Proteins co-immunoprecipitated with HA-tagged mitochondrial translation initiation factor 3 (mtIF3) from Arabidopsis thaliana mitochondria (1 to 185 of 371)

Mitochondria were purified from an Arabidopsis line stably expressing HA-tagged mtIF3 and from untagged wild-type Col-0 plants. Their lysates were subjected to anti-HA immunoprecipitation. Initiation factor 3 binds the small ribosomal subunit during the first step of protein synthesis. In plant mitochondria it also contacts the initiator tRNA, contrary to the earlier view that mtIF3 must leave the small subunit before the initiator tRNA is recruited. Proteins enriched over the untagged control are candidate partners of mtIF3, whether they bind it directly or through ribosomes or RNA.

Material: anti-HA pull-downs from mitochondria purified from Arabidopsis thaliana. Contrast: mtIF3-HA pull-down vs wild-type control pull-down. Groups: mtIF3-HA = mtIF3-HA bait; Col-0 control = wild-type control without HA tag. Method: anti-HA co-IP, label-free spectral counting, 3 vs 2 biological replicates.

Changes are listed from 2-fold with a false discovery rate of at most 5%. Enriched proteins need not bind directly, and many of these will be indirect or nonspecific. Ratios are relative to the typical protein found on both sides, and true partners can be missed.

Of 1292 proteins compared, 371 were enriched.

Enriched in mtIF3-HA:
- At1g55890 – Small ribosomal subunit protein mS78 (rPPR3a)  39×
- IF3-1 – Translation initiation factor IF3-1, mitochondrial  35×
- INVA – Alkaline/neutral invertase A, mitochondrial  31×
- At5g65560 – Pentatricopeptide repeat-containing protein At5g65560  30×
- At4g15640 – unknown protein  26×
- At1g55040 – zinc finger (Ran-binding) family p...  26×
- At1g16870 – mitochondrial 28S ribosomal protei...  25×
- At2g30780 – Pentatricopeptide repeat-containing protein At2g30780  25×
- At1g53645 – hydroxyproline-rich glycoprotein f...  20×
- At3g06920 – Pentatricopeptide repeat-containing protein At3g06920  18×
- At4g28010 – Pentatricopeptide repeat-containing protein At4g28010  18×
- At1g12300/At1g12620/At1g12775 – Pentatricopeptide repeat-containing protein At1g12300, mitochondrial  18×
- At4g31210 – DNA topoisomerase, type IA, core  17×
- At1g30680 – Twinkle homolog protein, chloroplastic/mitochondrial  17×
- At1g62010 – Mitochondrial transcription termin...  16×
- At1g15810 – S15/NS1, RNA-binding protein  16×
- CLPX1 – CLP protease regulatory subunit CLPX1, mitochondrial  15×
- MitHPPK/DHPS – Folate synthesis bifunctional protein, mitochondrial  15×
- AT5G09840.1 – Putative endonuclease or glycosyl ...  15×
- AT1G61990.1 – Mitochondrial transcription termin...  15×
- At3g18240 – Ribosomal protein S24/S35, mitocho...  15×
- At3g60980 – Pentatricopeptide repeat-containing protein At3g60980, mitochondrial  14×
- AT1G80620.1 – S15/NS1, RNA-binding protein  14×
- LON1 – Lon protease homolog 1, mitochondrial  14×
- At1g15480 – Pentatricopeptide repeat-containing protein At1g15480, mitochondrial  14×
- At1g07210 – Ribosomal protein S18  13×
- At5g53070 – Ribosomal protein L9/RNase H1  13×
- At5g39800 – Mitochondrial ribosomal protein L27  13×
- At4g33760 – Aspartate--tRNA ligase, chloroplastic/mitochondrial  13×
- AT4G35490.1 – mitochondrial ribosomal protein L1...  13×
- At4g05400 – copper ion binding  12×
- CFM9 – CRM-domain containing factor CFM9, mitochondrial  11×
- At1g26460 – Pentatricopeptide repeat-containing protein At1g26460, mitochondrial  11×
- RPS16-2 – Small ribosomal subunit protein bS16m/bS16c  11×
- MORF1 – Multiple organellar RNA editing factor 1, mitochondrial  11×
- RH26/RH31 – DEAD-box ATP-dependent RNA helicase 26  10×
- At3g02650 – Small ribosomal subunit protein mS80 (rPPR6)  10×
- At1g07830 – ribosomal protein L29 family protein  10×
- FTSH3 – ATP-dependent zinc metalloprotease FTSH 3, mitochondrial  9.9×
- RPL3B – Large ribosomal subunit protein uL3m  9.6×
- DELTA-OAT – Ornithine aminotransferase, mitochondrial  9.6×
- At5g15980 – Small ribosomal subunit protein mS81 (rPPR8)  9.5×
- PCMP-H66 – Pentatricopeptide repeat-containing protein At2g15690, mitochondrial  9.4×
- At5g23535 – KOW domain-containing protein  9.3×
- BIO2 – Biotin synthase, mitochondrial  9.3×
- At3g01790 – Ribosomal protein L13 family protein  9.3×
- MORF4 – Multiple organellar RNA editing factor 4, mitochondrial  9.1×
- LTA3 – Dihydrolipoyllysine-residue acetyltransferase component 1 of pyruvate dehydrogenase complex, mitochondrial  9.1×
- At3g18580 – Nucleic acid-binding, OB-fold-like...  9×
- At3g15590 – Pentatricopeptide repeat-containing protein At3g15590, mitochondrial  8.8×
- RBG6 – Small ribosomal subunit protein mS86  8.8×
- At4g23620 – Ribosomal protein L25/Gln-tRNA syn...  8.7×
- At4g35850 – Pentatricopeptide repeat-containing protein At4g35850, mitochondrial  8.3×
- At3g60960 – Pentatricopeptide repeat-containing protein At3g60960, mitochondrial  8.1×
- At4g11160 – Translation initiation factor 2, s...  7.8×
- HLP – Large ribosomal subunit protein uL14mz  7.8×
- FTSH4 – ATP-dependent zinc metalloprotease FTSH 4, mitochondrial  7.8×
- At1g09620 – Leucine--tRNA ligase, cytoplasmic  7.5×
- GCD1 – Small ribosomal subunit protein mS75  7.4×
- At3g54980 – Pentatricopeptide repeat-containing protein At3g54980, mitochondrial  7.3×
- RPS9M – Small ribosomal subunit protein uS9m  7.3×
- At3g13150 – Pentatricopeptide repeat-containing protein At3g13150  7.3×
- At1g27435 – unknown protein  7.2×
- BCE2 – Lipoamide acyltransferase component of branched-chain alpha-keto acid dehydrogenase complex, mitochondrial  7.1×
- At4g04320 – malonyl-CoA decarboxylase family p...  6.8×
- FDH1 – Formate dehydrogenase, chloroplastic/mitochondrial  6.7×
- RPS19 – Small ribosomal subunit protein uS19m  6.6×
- MCCA – Methylcrotonoyl-CoA carboxylase subunit alpha, mitochondrial  6.5×
- NIFS1 – Cysteine desulfurase, mitochondrial  6.5×
- NFD5 – Small ribosomal subunit protein mS77 (rPPR2)  6.4×
- EMB1796 – Pentatricopeptide repeat-containing protein At3g49240, mitochondrial  6.3×
- MORF8 – Multiple organellar RNA editing factor 8, chloroplastic/mitochondrial  6.2×
- At5g49210 – unknown protein  6×
- At2g31060 – elongation factor family protein  6×
- At3g59650 – mitochondrial ribosomal protein L5...  5.9×
- NFD3 – Small ribosomal subunit protein uS11m  5.9×
- STR1 – Thiosulfate/3-mercaptopyruvate sulfurtransferase 1, mitochondrial  5.8×
- COX5B-2 – Cytochrome c oxidase subunit 5b-2, mitochondrial  5.8×
- RAD52-1 – DNA repair RAD52-like protein 1, mitochondrial  5.8×
- ASP1 – Aspartate aminotransferase, mitochondrial  5.7×
- OASC – Cysteine synthase, mitochondrial  5.7×
- RPL2-N – Large ribosomal subunit protein uL2mz, N-terminal part  5.5×
- At1g48650 – DExH-box ATP-dependent RNA helicase DExH3  5.5×
- At1g60770 – Large ribosomal subunit protein mL101 (rPPR4)  5.5×
- RH53 – DEAD-box ATP-dependent RNA helicase 53, mitochondrial  5.4×
- HSP90-6 – Heat shock protein 90-6, mitochondrial  5.3×
- AT5G63620.1 – GroES-like zinc-binding alcohol de...  5.3×
- At3g58140 – Phenylalanine--tRNA ligase, chloroplastic/mitochondrial  5.3×
- AGT2 – Alanine--glyoxylate aminotransferase 2 homolog 1, mitochondrial  5.2×
- HMGCL – Hydroxymethylglutaryl-CoA lyase, mitochondrial  5.1×
- At3g13160 – Small ribosomal subunit protein mS79 (rPPR3b)  5.1×
- PPR336 – Small ribosomal subunit protein mS86 (rPPR1)  5.1×

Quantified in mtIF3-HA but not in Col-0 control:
- At4g01990 – Pentatricopeptide repeat-containing protein At4g01990, mitochondrial  3/3 replicates
- At2g16880 – Pentatricopeptide repeat-containing protein At2g16880  3/3 replicates
- At1g71210 – Pentatricopeptide repeat-containing protein At1g71210, mitochondrial  3/3 replicates
- At5g61990 – Pentatricopeptide repeat-containing protein At5g61990, mitochondrial  3/3 replicates
- At5g12100 – Pentatricopeptide repeat-containing protein At5g12100, mitochondrial  3/3 replicates
- AT1G62085.1 – Mitochondrial transcription termin...  3/3 replicates
- At3g61520 – Pentatricopeptide repeat-containing protein At3g61520, mitochondrial  3/3 replicates
- At2g20710 – Pentatricopeptide repeat-containing protein At2g20710, mitochondrial  3/3 replicates
- PCMP-H14 – Putative pentatricopeptide repeat-containing protein At5g40405  3/3 replicates
- GYRBM – DNA gyrase subunit B, mitochondrial  3/3 replicates
- EMB2217 – Pentatricopeptide repeat-containing protein At1g79490, mitochondrial  3/3 replicates
- AT1G61980.1 – Mitochondrial transcription termin...  3/3 replicates
- At4g31810 – Small ribosomal subunit protein mS47  3/3 replicates
- At1g74580 – Putative pentatricopeptide repeat-containing protein At1g74580  3/3 replicates
- OCT1 – Mitochondrial intermediate peptidase, mitochondrial  3/3 replicates
- NMAT2 – Nuclear intron maturase 2, mitochondrial  3/3 replicates
- PCMP-E54 – Pentatricopeptide repeat-containing protein At1g26900, mitochondrial  3/3 replicates
- RPS2 – Small ribosomal subunit protein uS2m  3/3 replicates
- At1g52620 – Pentatricopeptide repeat-containing protein At1g52620  3/3 replicates
- At4g19440 – Pentatricopeptide repeat-containing protein At4g19440, chloroplastic  3/3 replicates
- At5g28460 – Pentatricopeptide repeat-containing protein At5g28460  3/3 replicates
- MEFG2 – Elongation factor G-2, mitochondrial  3/3 replicates
- At2g44020 – Mitochondrial transcription termin...  3/3 replicates
- At2g17670 – Pentatricopeptide repeat-containing protein At2g17670  3/3 replicates
- SRT2 – NAD-dependent protein deacylase SRT2  3/3 replicates
- FPGS2 – Folylpolyglutamate synthase  3/3 replicates
- AT2G07734.1-ATMG00290.1 – Alpha-L RNA-binding mo...  3/3 replicates
- EMB2758 – Pentatricopeptide repeat-containing protein At4g33990  3/3 replicates
- At1g06710 – Pentatricopeptide repeat-containing protein At1g06710, mitochondrial  3/3 replicates
- At5g01110 – Pentatricopeptide repeat-containing protein At5g01110  3/3 replicates
- At1g20300 – Pentatricopeptide repeat-containing protein At1g20300, mitochondrial  3/3 replicates
- RH48 – Probable DEAD-box ATP-dependent RNA helicase 48  3/3 replicates
- At4g10620 – P-loop containing nucleoside triph...  3/3 replicates
- PNP2 – Polyribonucleotide nucleotidyltransferase 2, mitochondrial  3/3 replicates
- RH39 – DEAD-box ATP-dependent RNA helicase 39  3/3 replicates
- At1g14620 – decoy, Symbols: DECOY  3/3 replicates
- At3g02490 – Pentatricopeptide repeat-containing protein At3g02490, mitochondrial  3/3 replicates
- PCMP-H21 – Pentatricopeptide repeat-containing protein At1g20230  3/3 replicates
- LOJ – Pentatricopeptide repeat-containing protein At2g39230, mitochondrial  3/3 replicates
- DYW9 – Pentatricopeptide repeat-containing protein At4g30700  3/3 replicates
- PCMP-H32 – Putative pentatricopeptide repeat-containing protein At3g23330  3/3 replicates
- GRP23 – Pentatricopeptide repeat-containing protein At1g10270  3/3 replicates
- At5g08310 – Putative pentatricopeptide repeat-containing protein At5g08310, mitochondrial  3/3 replicates
- At3g18020 – Pentatricopeptide repeat-containing protein At3g18020  3/3 replicates
- At3g48250 – Pentatricopeptide repeat-containing protein At3g48250, chloroplastic  3/3 replicates
- At1g62670 – Pentatricopeptide repeat-containing protein At1g62670, mitochondrial  3/3 replicates
- PCMP-H53 – Pentatricopeptide repeat-containing protein At4g33170  3/3 replicates
- PCMP-H76 – Pentatricopeptide repeat-containing protein At3g47530  3/3 replicates
- GET3C – ATPase GET3C  3/3 replicates
- CLPX3 – CLP protease regulatory subunit CLPX3, mitochondrial  3/3 replicates
- At4g21705 – Pentatricopeptide repeat-containing protein At4g21705, mitochondrial  3/3 replicates
- At1g61960 – Mitochondrial transcription termin...  3/3 replicates
- RH3 – DEAD-box ATP-dependent RNA helicase 3, chloroplastic  3/3 replicates
- At1g79540 – Pentatricopeptide repeat-containing protein At1g79540  3/3 replicates
- PCMP-H31 – Pentatricopeptide repeat-containing protein At5g52850, chloroplastic  3/3 replicates
- PCMP-H75 – Pentatricopeptide repeat-containing protein At2g25580  3/3 replicates
- PARN – Poly(A)-specific ribonuclease PARN  3/3 replicates
- At2g31240 – Tetratricopeptide repeat (TPR)-lik...  3/3 replicates
- ISU1 – Iron-sulfur cluster assembly protein 1  3/3 replicates
- At3g16010 – Pentatricopeptide repeat-containing protein At3g16010  3/3 replicates
- PCMP-E42 – Pentatricopeptide repeat-containing protein At5g19020, mitochondrial  3/3 replicates
- At5g55140 – ribosomal protein L30 family protein  3/3 replicates
- At2g19490 – DNA repair protein recA homolog 3, mitochondrial  3/3 replicates
- At5g18475 – Pentatricopeptide repeat-containing protein At5g18475  3/3 replicates
- At4g31460 – Ribosomal L28 family  3/3 replicates
- At1g26750 – unknown protein  3/3 replicates
- ADK – Adenylate kinase 1, chloroplastic  3/3 replicates
- PCMP-H29 – Pentatricopeptide repeat-containing protein At2g41080  3/3 replicates
- At1g62120 – Mitochondrial transcription termin...  3/3 replicates
- At2g41250 – Haloacid dehalogenase-like hydrola...  3/3 replicates
- At5g58370 – P-loop containing nucleoside triph...  3/3 replicates
- PCMP-E90 – Pentatricopeptide repeat-containing protein At3g02330, mitochondrial  3/3 replicates
- At1g71060 – Pentatricopeptide repeat-containing protein At1g71060, mitochondrial  3/3 replicates
- RH31 – DEAD-box ATP-dependent RNA helicase 31  3/3 replicates
- PCMP-E69 – Pentatricopeptide repeat-containing protein At1g74600, chloroplastic  3/3 replicates
- At1g51965 – Pentatricopeptide repeat-containing protein At1g51965, mitochondrial  3/3 replicates
- PCMP-H43 – Pentatricopeptide repeat-containing protein At3g12770  3/3 replicates
- At2g02880 – mucin-related  3/3 replicates
- At5g39900 – Translation factor GUF1 homolog, mitochondrial  3/3 replicates
- At1g62910 – Pentatricopeptide repeat-containing protein At1g62910  3/3 replicates
- RH22 – DEAD-box ATP-dependent RNA helicase 22  3/3 replicates
- CLPX2 – CLP protease regulatory subunit CLPX2, mitochondrial  3/3 replicates
- THA8L – Protein THYLAKOID ASSEMBLY 8-like, chloroplastic  3/3 replicates
- AT1G49400.1 – Nucleic acid-binding, OB-fold-like...  3/3 replicates
- At1g62930 – Pentatricopeptide repeat-containing protein At1g62930, chloroplastic  3/3 replicates
- At1g02420 – Putative pentatricopeptide repeat-containing protein At1g02420  3/3 replicates
- EMB2744 – Pentatricopeptide repeat-containing protein At5g39680  3/3 replicates
- At5g66960 – Prolyl oligopeptidase family protein  3/3 replicates
- PCMP-E88 – Pentatricopeptide repeat-containing protein At3g09040, mitochondrial  3/3 replicates
- PCMP-H60 – Pentatricopeptide repeat-containing protein At2g27610  3/3 replicates
- PCMP-H35 – Putative pentatricopeptide repeat-containing protein At5g09950  3/3 replicates
- EMB2745 – Pentatricopeptide repeat-containing protein At5g39710  3/3 replicates
- OVA2 – Isoleucine--tRNA ligase, chloroplastic/mitochondrial  3/3 replicates

Besides the bait itself, the most enriched proteins include small-subunit mitoribosome components such as mS78 (rPPR3a), mS47, S18 and S24/S35, together with many pentatricopeptide repeat proteins, some of which are plant-specific mitoribosome constituents. Several mTERF proteins, Twinkle, DNA gyrase B and a type IA topoisomerase also co-purify, which points to co-isolation of nucleoid-associated material. Enrichment here measures association with the tagged factor, not abundance in mitochondria.